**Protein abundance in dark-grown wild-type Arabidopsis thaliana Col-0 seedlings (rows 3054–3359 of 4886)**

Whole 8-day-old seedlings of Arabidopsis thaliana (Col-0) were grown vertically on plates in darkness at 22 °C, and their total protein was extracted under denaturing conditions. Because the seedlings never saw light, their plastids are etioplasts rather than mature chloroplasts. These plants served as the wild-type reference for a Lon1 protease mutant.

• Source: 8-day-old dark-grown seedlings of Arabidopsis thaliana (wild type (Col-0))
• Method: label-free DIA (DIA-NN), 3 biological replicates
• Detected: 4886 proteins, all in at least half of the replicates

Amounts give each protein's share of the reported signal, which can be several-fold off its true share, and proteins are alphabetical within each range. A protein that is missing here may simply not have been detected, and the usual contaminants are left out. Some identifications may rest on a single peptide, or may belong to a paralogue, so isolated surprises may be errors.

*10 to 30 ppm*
4-coumarate--CoA ligase-like 9 (4CLL9) [Q84P23]; Choline/ethanolaminephosphotransferase 1 (AAPT1/AAPT2) [O82567]; ABC transporter B family member 6 (ABCB6/ABCB20) [Q8LPT1]; ABC transporter I family member 19 (ABCI19/ABCI21) [Q3EDJ0]; Alkaline ceramidase (ACER) [Q94IB9]; Alanine--glyoxylate aminotransferase 2 homolog 2, mitochondrial (AGT3) [Q94AL9]; Histidine-containing phosphotransfer protein 3 (AHP3/AHP2) [Q9SAZ5]; NADPH-dependent aldo-keto reductase, chloroplastic (AKR4C9/AKR4C11) [Q0PGJ6]; PHD finger protein ALFIN-LIKE 3 (AL3) [Q9M2B4]; Phospholipid-transporting ATPase 2 (ALA2) [P98205].
AMSH-like ubiquitin thioesterase 3 (AMSH3) [Q5PNU3]; Ubiquinol oxidase 1c, mitochondrial (AOX1C/AOX1B/AOX1A) [O22048]; Calcium-dependent mitochondrial ATP-magnesium/phosphate carrier protein 2 (APC2/APC1/APC3) [Q9FI43]; Rac-like GTP-binding protein ARAC10 (ARAC10) [O82481]; AT-rich interactive domain-containing protein 5 (ARID5/ARID3) [Q0WNR6]; AT-rich interactive domain-containing protein 6 (ARID6/ARID5/ARID3) [C0SUW7]; Actin-related protein 3 (ARP3) [Q9SAF1]; Anthranilate synthase beta subunit 1, chloroplastic (ASB1/ASB2) [Q42565]; 1-aminocyclopropane-1-carboxylate oxidase homolog 1 (At1g06620) [Q84MB3]; GDSL esterase/lipase At1g09390 (At1g09390) [O80522].
Uncharacterized protein At1g15400 (At1g15400) [Q9XI29]; Pentatricopeptide repeat-containing protein At1g19525 (At1g19525) [Q940Z1]; Berberine bridge enzyme-like 10 (At1g30720/At1g30730) [Q9SA87]; Putative cytochrome c oxidase subunit 6b-like (At1g32710) [Q9LPJ2]; Probable protein phosphatase 2C 11 (At1g43900) [Q8VZN9]; Probable serine/threonine-protein kinase At1g54610 (At1g54610) [Q9ZVM9]; SPX domain-containing membrane protein At1g63010 (At1g63010) [Q2V4F9]; Probable folate-biopterin transporter 7 (At1g64890) [Q9XIQ7]; Probable 3-hydroxyisobutyrate dehydrogenase-like 2, mitochondrial (At1g71170) [Q9C991]; F-actin-capping protein subunit beta (At1g71790) [Q9M9G7].
Zinc finger CCCH domain-containing protein 17 (At2g02160) [Q9ZUM0]; Pentatricopeptide repeat-containing protein At2g17033 (At2g17033) [Q8GWA9]; Probable methyltransferase PMT23 (At2g40280) [Q9SIZ3]; Probable pre-mRNA-splicing factor ATP-dependent RNA helicase DEAH3 (At2g47250/At3g62310) [O22899]; Glucose and ribitol dehydrogenase homolog 2 (At3g05260) [Q9MA93]; F-actin-capping protein subunit alpha (At3g05520) [O82631]; Pentatricopeptide repeat-containing protein At3g13150 (At3g13150) [Q9LK58]; Pentatricopeptide repeat-containing protein At3g15590, mitochondrial (At3g15590) [Q9LRP6]; Nicastrin (At3g52640/At3g52650) [Q8GUM5]; tRNA (guanine(37)-N(1))-methyltransferase 1 (At3g56120) [Q93YU6].
3-hydroxyisobutyryl-CoA hydrolase-like protein 1, mitochondrial (At3g60510) [Q5XF59]; Protein-ribulosamine 3-kinase, chloroplastic (At3g61080) [Q9LEW8]; Putative transcription elongation factor SPT5 homolog 1 (At4g08350) [Q9STN3]; Protein translation factor SUI1 homolog 1 (At4g27130) [P41568]; Vacuolar-processing enzyme gamma-isozyme (At4g32940) [Q39119]; Uncharacterized protein At4g37920 (At4g37920) [Q84WN0]; tRNA-dihydrouridine(47) synthase [NAD(P)(+)]-like (At4g38890) [Q9T0J6]; Iron-sulfur assembly protein IscA-like 2, mitochondrial (At5g03905) [Q8LCY2]; Pentatricopeptide repeat-containing protein At5g09450, mitochondrial (At5g09450) [Q94B59]; U3 small nucleolar RNA-associated protein 18 homolog (At5g14050) [Q9FMU5].
tRNA (guanine(26)-N(2))-dimethyltransferase 1 (At5g15810/At3g02320) [Q9LFU5]; ATP-dependent (S)-NAD(P)H-hydrate dehydratase (At5g19150) [Q94AF2]; Alcohol dehydrogenase-like 6 (At5g24760) [Q8LEB2]; Probable disease resistance protein At5g45490 (At5g45490) [Q9FHI7]; Putative MO25-like protein At5g47540 (At5g47540/At4g17270) [Q9FGK3]; RNA pseudouridine synthase 7 (At5g51140) [Q9LU60]; Zinc finger CCCH domain-containing protein 64 (At5g56900) [Q84WU9]; Zinc finger CCCH domain-containing protein 67 (At5g63260) [Q5RJC5]; Autophagy-related protein 18h (ATG18H) [Q8H1Q5]; Cysteine protease ATG4a (ATG4A/ATG4B) [Q8S929].
RING-H2 finger protein ATL48 (ATL48) [Q7X843]; E3 ubiquitin-protein ligase ATL6 (ATL6) [Q8RXX9]; AUGMIN subunit 5 (AUG5) [Q9FMB4]; Amino acid transporter AVT1C (AVT1C) [F4IUW3]; Serine/threonine protein phosphatase 2A 57 kDa regulatory subunit B' alpha isoform (B'ALPHA/B'BETA/B'GAMMA/…) [O04375]; BAG family molecular chaperone regulator 8, chloroplastic (BAG1) [Q9LIB3]; Bet1-like SNARE 1-2 (BET12) [Q94CG2]; Brefeldin A-inhibited guanine nucleotide-exchange protein 1 (BIG1) [F4JSZ5]; Protein BOLA1, chloroplastic (BOLA1) [Q682I1]; RNA-binding protein BRN1 (BRN1) [Q8LFS6].
Cell wall / vacuolar inhibitor of fructosidase 2 (C/VIF2) [O49603]; Cinnamyl alcohol dehydrogenase 7 (CAD7/CAD8) [Q02971]; Probable CCR4-associated factor 1 homolog 10 (CAF1-10) [Q9LEU4]; Camelliol C synthase (CAMS1/LUP1) [P0C8Y0]; Calmodulin-binding transcription activator 6 (CAMTA6) [Q9LSP8]; Casparian strip membrane protein 5 (CASP5) [Q9LXF3]; DUF21 domain-containing protein At4g14230 (CBSDUF2/CBSDUF1) [Q4V3C7]; DUF21 domain-containing protein At1g55930, chloroplastic (CBSDUFCH2/CBSDUFCH1) [Q84R21]; Protein COFACTOR ASSEMBLY OF COMPLEX C SUBUNIT B CCB4, chloroplastic (CCB4) [Q6NQK9]; Cyclin-dependent kinase B2-1 (CDKB2-1/CDKB2-2) [Q8LF80].
Cellulose synthase A catalytic subunit 3 [UDP-forming] (CESA3/CSLD2/CSLD3/…) [Q941L0]; Class V chitinase (ChiC) [O81862]; Probable choline kinase 1 (CK1) [Q9M9H6]; Casein kinase 1-like protein 11 (CKL11/CKL13/CKL8/…) [Q39050]; Cyclin-dependent kinases regulatory subunit 1 (CKS1/CKS2) [O23249]; CLP protease regulatory subunit CLPX2, mitochondrial (CLPX2/CLPX3/CLPX1) [F4K7F6]; GTP 3',8-cyclase, mitochondrial (CNX2) [Q39055]; COBRA-like protein 7 (COBL7) [Q8GZ17]; E3 ubiquitin-protein ligase COP1 (COP1) [P43254]; Cytochrome c oxidase assembly protein COX11, mitochondrial (COX11) [Q8GWR0].
Heme A synthase COX15 (COX15) [Q9FKT8]; CO(2)-response secreted protease (CRSP) [Q9LNU1]; Carboxyl-terminal-processing peptidase 1, chloroplastic (CTPA1) [F4KHG6]; Probable carboxylesterase 8 (CXE8) [O64640]; Peptidyl-prolyl cis-trans isomerase CYP26-2, chloroplastic (CYP26-2) [F4HTT6]; Cytochrome P450 72A15 (CYP72A15/CYP72A14/CYP72A13/…) [Q9LUC5]; D-2-hydroxyglutarate dehydrogenase, mitochondrial (D2HGDH) [O23240]; Protein DGS1, mitochondrial (DGS1) [Q8GUK1]; 2-oxoisovalerate dehydrogenase subunit beta 2, mitochondrial (DIN4/BCDH BETA1) [Q9LDY2]; Dirigent protein 14 (DIR14) [Q9T019].
DNA (cytosine-5)-methyltransferase 1 (DMT1) [P34881]; Double-stranded RNA-binding protein 1 (DRB1) [O04492]; NAD-capped RNA hydrolase DXO1 (DXO1) [Q8RY73]; Protein EDS1 (EDS1) [Q9SU72]; Glycosyltransferase-like KOBITO 1 (ELD1) [Q9C9Z9]; Mitochondrial fission protein ELM1 (ELM1) [Q93YN4]; Elongator complex protein 5 (ELP5) [F4IQJ2]; Em-like protein GEA1 (EM1) [Q07187]; Protein ESMERALDA 1 (ESMD1) [Q9ZVF7]; Ricin B-like lectin EULS3 (EULS3) [Q945P1].
Protein EXECUTER 2, chloroplastic (EX2) [Q94AT5]; GDSL esterase/lipase EXL3 (EXL3) [Q94CH6]; Delta(12)-fatty-acid desaturase (FAD2) [P46313]; Flap endonuclease 1 (FEN1) [O65251]; rRNA 2'-O-methyltransferase fibrillarin 2 (FIB2/FIB1) [Q94AH9]; Flavonol synthase 3 (FLS3) [Q9FFQ5]; Folylpolyglutamate synthase (FPGS2) [F4J2K2]; Gibberellin-regulated protein 6 (GASA6) [Q6NMQ7]; Probable galacturonosyltransferase 4 (GAUT4/GAUT8/GAUT9) [Q93ZX7]; Gamma-tubulin complex component 2 (GCP2) [Q9C5H9].
Glutathione hydrolase 3 (GGT3) [Q9M0G0]; Protein GRIP (GRIP) [Q8S2T0]; Glutaredoxin-C5, chloroplastic (GRXC5) [Q8GWS0]; Putative glycosyltransferase 7 (GT7) [O81007]; Glucuronoxylan 4-O-methyltransferase 3 (GXM3) [Q9LQ32]; Thioredoxin-like protein HCF164, chloroplastic (HCF164) [O23166]; Heavy metal-associated isoprenylated plant protein 39 (HIPP39) [O03982]; High mobility group B protein 5 (HMGB5) [O49597]; Hydroxymethylglutaryl-CoA lyase, mitochondrial (HMGCL) [O81027]; ERAD-associated E3 ubiquitin-protein ligase HRD1B (HRD1B) [Q6NPT7].
11-beta-hydroxysteroid dehydrogenase-like 5 (HSD5) [Q9T0G0]; Isoprenylcysteine alpha-carbonyl methylesterase ICME (ICME) [Q94AS5]; Intermediate cleaving peptidase 55, mitochondrial (ICP55) [F4HZG9]; Interactor of constitutive active ROPs 2, chloroplastic (ICR2) [Q9ZQC5]; Type IV inositol polyphosphate 5-phosphatase 3 (IP5P3) [Q8H0Z6]; tRNA dimethylallyltransferase 9 (IPT9) [Q9C5J6]; IQ domain-containing protein IQM1 (IQM1) [O82645]; Isoamylase 1, chloroplastic (ISA1) [O04196]; Jacalin-related lectin 5 (JAL5) [Q9ZU23]; Protein phosphatase 2C 70 (KAPP) [P46014].
Vacuole membrane protein KMS1 (KMS1) [Q5XF36]; Auxin transporter-like protein 3 (LAX3) [Q9CA25]; L-cysteine desulfhydrase (LCD) [Q9M1R1]; Lycopene beta cyclase, chloroplastic (LCY1) [Q38933]; Lysine-specific histone demethylase 1 homolog 1 (LDL1) [Q8VXV7]; Putative L-type lectin-domain containing receptor kinase I.11 (LECRK111/LECRK19) [Q9FJI4]; Armadillo repeat-containing protein LFR (LFR) [Q9LS90]; DNA ligase 4 (LIG4) [Q9LL84]; Protein LOW PSII ACCUMULATION 1, chloroplastic (LPA1) [Q9SRY4]; Lysophospholipid acyltransferase 1 (LPCAT1/LPCAT2) [F4IDU4].
Putative lipid phosphate phosphatase 3, chloroplastic (LPP3) [Q8LFD1]; Sm-like protein LSM1B (LSM1B) [Q8LFL8]; Low-temperature-induced 65 kDa protein (LTI65) [Q04980]; Non-specific lipid transfer protein GPI-anchored 21 (LTPG21) [Q1G2Y5]; WD repeat-containing protein LWD2 (LWD2/LWD1) [Q38960]; N6-mAMP deaminase (MAPDA) [Q8LPL7]; DNA replication licensing factor MCM6 (MCM6) [F4KAB8]; Midasin (MDN1) [A0A1P8AUY4]; Mediator of RNA polymerase II transcription subunit 23 (MED23) [F4I4P3]; Pentatricopeptide repeat-containing protein At3g53700, chloroplastic (MEE40) [Q9LFF1].
Elongation factor G-2, mitochondrial (MEFG2/MEFG1) [F4IW10]; Mitochondrial intermembrane space import and assembly protein 40 homolog (MIA40) [Q8GYJ4]; Sec1 family domain-containing protein MIP3 (MIP3) [F4IP69]; Magnesium transporter MRS2-11, chloroplastic (MRS2-11) [Q058N4]; Peptide methionine sulfoxide reductase B1, chloroplastic (MSRB1) [Q9C8M2]; Myosin-binding protein 1 (MYOB1) [F4HXQ7]; Nucleobase-ascorbate transporter 12 (NAT12) [Q3E7D0]; NAD(P)H-quinone oxidoreductase subunit N, chloroplastic (ndhN) [Q9LVM2]; NAD(P)H-quinone oxidoreductase subunit O, chloroplastic (ndhO) [Q9S829]; Zinc finger CCCH domain-containing protein 19 (NERD) [Q9SIV5].
Protein NUCLEAR FUSION DEFECTIVE 2 (NFD2) [Q9FYL8]; Small ribosomal subunit protein uS11m (NFD3) [Q8VZT8]; Small ribosomal subunit protein mS77 (rPPR2) (NFD5) [Q8LEZ4]; NF-X1-type zinc finger protein NFXL1 (NFXL1) [Q9SY59]; NO-associated protein 1, chloroplastic/mitochondrial (NOA1) [Q66GP9]; 26S rRNA (cytosine-C(5))-methyltransferase NOP2B (NOP2B/NOP2A) [Q8VYM6]; DNA-directed RNA polymerases II, IV and V subunit 10 (NRPB10) [Q8LFJ6]; DNA-directed RNA polymerases II, IV and V subunit 11 (NRPB11) [Q38859]; DNA-directed RNA polymerases II, IV and V subunit 12 (NRPB12) [Q9FLM8]; DNA-directed RNA polymerase II subunit 7 (NRPB7) [P38421].
DNA-directed RNA polymerase III subunit 1 (NRPC1/NRPA1) [F4JXF9]; Nudix hydrolase 20, chloroplastic (NUDT20) [Q8VXZ0]; Nuclear pore complex protein NUP107 (NUP107) [Q8L748]; Nuclear pore complex protein NUP133 (NUP133) [F4IGA5]; Nuclear pore complex protein NUP160 (NUP160) [Q9C811]; Nuclear pore complex protein NUP43 (NUP43) [Q24JJ9]; Nuclear pore complex protein NUP62 (NUP62) [Q8L7F7]; Oil body-associated protein 2C (OBAP2C) [Q9C7N3]; Protein OVEREXPRESSOR OF CATIONIC PEROXIDASE 3 (OCP3) [Q8H0V5]; Oligopeptide transporter 3 (OPT3) [O23482].
Organelle RRM domain-containing protein 2, mitochondrial (ORRM2) [Q9FIU6]; Hyperosmolality-gated Ca2+ permeable channel 1.3 (OSCA1.3/OSCA1.8) [B5TYT3]; Protein PALE CRESS, chloroplastic (PAC) [Q39089]; N-(5'-phosphoribosyl)anthranilate isomerase 2, chloroplastic (PAI2) [Q42527]; Purple acid phosphatase 15 (PAP15) [Q9SFU3]; Probable protein S-acyltransferase 13 (PAT13) [Q94C49]; Probable serine/threonine-protein kinase PBL11 (PBL11/PBL1/PBL19/…) [P43293]; Pentatricopeptide repeat-containing protein At5g13270, chloroplastic (PCMP-H90) [Q9LYU9]; Protein PIGMENT DEFECTIVE 338, chloroplastic (PDE338) [Q9M9H4]; Peroxidase 44 (PER44) [Q93V93].
Peroxisomal membrane protein 11A (PEX11A) [Q9FZF1]; Peroxisomal membrane protein PEX14 (PEX14) [Q9FXT6]; Peroxisome biogenesis protein 5 (PEX5) [Q9FMA3]; Ribosomal RNA small subunit methyltransferase, chloroplastic (PFC1) [O65090]; Polygalacturonase inhibitor 2 (PGIP2) [Q9M5J8]; PGR5-like protein 1B, chloroplastic (PGRL1B/PGRL1A) [Q8GYC7]; SEC12-like protein 1 (PHF1) [Q8GYE0]; Calmodulin binding protein PICBP (PICBP) [A0A1P8BH59]; Protein PIR (PIR) [Q5S2C3]; CHD3-type chromatin-remodeling factor PICKLE (PKL) [Q9S775].
Protein PHLOEM UNLOADING MODULATOR (PLM) [Q9XIG2]; Thioredoxin domain-containing protein PLP3B (PLP3B) [Q8LCV1]; Pyridoxal reductase, chloroplastic (PLR1) [Q56Y42]; Probable pectinesterase/pectinesterase inhibitor 17 (PME17) [O22149]; Pectinesterase 31 (PME31) [Q9LVQ0]; Pectinesterase inhibitor 6 (PMEI6) [O22244]; Polyribonucleotide nucleotidyltransferase 2, mitochondrial (PNP2) [Q9S7G6]; Photosynthetic NDH subunit of lumenal location 4, chloroplastic (PNSL4) [Q9SCY3]; DNA polymerase delta small subunit (POLD2) [O48520]; DNA polymerase I A, chloroplastic/mitochondrial (POLIA/POLIB) [F4I6M1].
Potassium transporter 3 (POT3) [Q9FE38]; Phosphopantothenate--cysteine ligase 1 (PPCS1) [Q8GXR5]; Probable protein arginine N-methyltransferase 3 (PRMT3) [Q0WVD6]; Pirin-like protein 2 (PRN2) [Q9ZW82]; E3 ubiquitin-protein ligase PRT6 (PRT6) [F4KCC2]; Exportin-T (PSD) [Q7PC79]; U-box domain-containing protein 38 (PUB38) [Q9FJP6]; U-box domain-containing protein 4 (PUB4) [O22193]; Plant UBX domain-containing protein 11 (PUX11) [Q9ZW74]; Riboflavin biosynthesis protein PYRR, chloroplastic (PYRR) [Q9STY4].
GPN-loop GTPase QQT2 (QQT2) [Q8W586]; RAP domain-containing protein, chloroplastic (RAP) [Q8VZE7]; Regulatory-associated protein of TOR 1 (RAPTOR1) [Q93YQ1]; RHOMBOID-like protein 2 (RBL2) [Q9CAN1]; Replication factor C subunit 1 (RFC1) [Q9C587]; E3 ubiquitin-protein ligase RGLG2 (RGLG2/RGLG1) [Q9LY87]; DEAD-box ATP-dependent RNA helicase 13 (RH13) [Q93Y39]; DEAD-box ATP-dependent RNA helicase 28 (RH28) [Q9ZRZ8]; tRNA ligase 1 (RNL) [Q0WL81]; Pyruvate, phosphate dikinase regulatory protein 1, chloroplastic (RP1/RP2) [O49562].
Large ribosomal subunit protein uL2mz, N-terminal part (RPL2-N) [P93311]; Large ribosomal subunit protein eL39y (RPL39B) [Q8L8W6]; Large ribosomal subunit protein P1z (RPP1B) [O23095]; Exosome complex component RRP4 homolog (RRP4) [Q9ZVT7]; Exosome complex component RRP41 homolog (RRP41) [Q9SP08]; rRNA biogenesis protein RRP5 (RRP5) [F4J8K6]; Reticulon-like protein B9 (RTNLB9) [Q9LJQ5]; SUMO-activating enzyme subunit 1A (SAE1A) [Q8VY78]; Protein SENESCENCE-ASSOCIATED GENE 21, mitochondrial (SAG21) [Q93WF6]; Serine acetyltransferase 3, mitochondrial (SAT3) [Q39218].
Serine/arginine-rich splicing factor SC35 (SC35) [Q9FMG4]; Sister-chromatid cohesion protein 3 (SCC3) [O82265]; Protein disulfide-isomerase SCO2 (SCO2) [Q93YN0]; Serine carboxypeptidase-like 51 (SCPL51) [Q67Y83]; Exocyst complex component SEC15A (SEC15A) [Q9LXX6]; Galactolipid galactosyltransferase SFR2, chloroplastic (SFR2) [Q93Y07]; Haloacid dehalogenase-like hydrolase domain-containing protein Sgpp (SGPP) [Q9ZVJ5]; Small nuclear ribonucleoprotein SmD3b (SMD3B/SMD3A) [Q9LM92]; Suppressor of mec-8 and unc-52 protein homolog 1 (SMU1) [Q8W117]; SNAP25 homologous protein SNAP33 (SNAP33) [Q9S7P9].
Spermine synthase (SPMS) [Q94BN2]; Sulfoquinovosyl transferase SQD2 (SQD2) [Q8S4F6]; BTB/POZ domain-containing protein SR1IP1 (SR1IP1) [Q66GP0]; Serine/arginine-rich splicing factor SR30 (SR30) [Q9XFR5]; Protein SRG1 (SRG1) [Q39224]; Septin and tuftelin-interacting protein 1 homolog 1 (STIPL1) [Q9SHG6]; Sugar transporter ERD6-like 1 (SUGTL4) [Q9SCW7]; Surfeit locus protein 1 (SURF1) [Q9SE51]; Putative ribosomal large subunit pseudouridine synthase SVR1, chloroplastic (SVR1) [Q8L960]; Bidirectional sugar transporter SWEET12 (SWEET12) [O82587].
SWI/SNF complex subunit SWI3D (SWI3D) [Q8VY05]; Asparagine--tRNA ligase, cytoplasmic 2 (SYNC2) [Q9SW95]; Tlg2p-like protein a (SYP41/SYP43/SYP42) [O65359]; Transcription initiation factor TFIID subunit 4b (TAF4B) [F4K4L7]; PP2A regulatory subunit TAP46 (TAP46) [Q8LDQ4]; Protein trichome birefringence-like 39 (TBL39) [Q9SIN2]; Protein trichome birefringence-like 41 (TBL41) [F4IWA8]; Tonoplast dicarboxylate transporter (TDT) [Q8LG88]; Tubulin-folding cofactor D (TFCD) [Q8L5R3]; Transcription elongation factor TFIIS (TFIIS) [Q9ZVH8].
Bifunctional TH2 protein, mitochondrial (TH2) [F4KFT7]; THO complex subunit 5B (THO5B) [F4K4J0]; THO complex subunit 7B (THO7B) [Q9M8T6]; Bifunctional dihydrofolate reductase-thymidylate synthase 1 (THY-1/THY-2) [Q05762]; Protein TIME FOR COFFEE (TIC) [Q94KE2]; Probable mitochondrial import inner membrane translocase subunit TIM21 (TIM21) [Q1G3L1]; tRNAse Z TRZ4, mitochondrial (TRZ4/TRZ3) [F4J1H7]; 3-dehydrosphinganine reductase TSC10A (TSC10A) [Q0WRJ2]; Ribonucleoside-diphosphate reductase small chain C (TSO2) [Q9LSD0]; Laccase-15 (TT10) [Q84J37].
UBP1-associated proteins 1A (UBA1A) [Q9SHZ6]; Probable ubiquitin-conjugating enzyme E2 18 (UBC18) [Q9FMM0]; Ubiquitin-conjugating enzyme E2 7 (UBC7/UBC13) [Q42540]; UDP-glycosyltransferase 71B7 (UGT71B7) [Q9LSY5]; UDP-glycosyltransferase 71C3 (UGT71C3) [Q9LML7]; UDP-glycosyltransferase 76E4 (UGT76E4) [Q9STE3]; UDP-glycosyltransferase 79B9 (UGT79B9) [Q9FN28]; UDP-rhamnose/UDP-galactose transporter 3 (URGT3) [Q9FIH5]; Uroporphyrinogen-III synthase, chloroplastic (UROS) [O48721]; Protein virilizer homolog (VIR) [F4J8G7].
WPP domain-interacting tail-anchored protein 1 (WIT1) [Q8L7E5]; DNA repair protein XRCC4 (XRCC4) [Q682V0]; Probable xyloglucan 6-xylosyltransferase 5 (XXT5/XXT3/XXT4) [Q9CA75]; U3 snoRNP-associated protein-like YAO (YAO) [Q9M0V4]; Zinc-finger homeodomain protein 5 (ZHD5/ZHD9/ZHD8/…) [Q9FRL5]; Centromere/kinetochore protein zw10 homolog (ZW10) [O48626].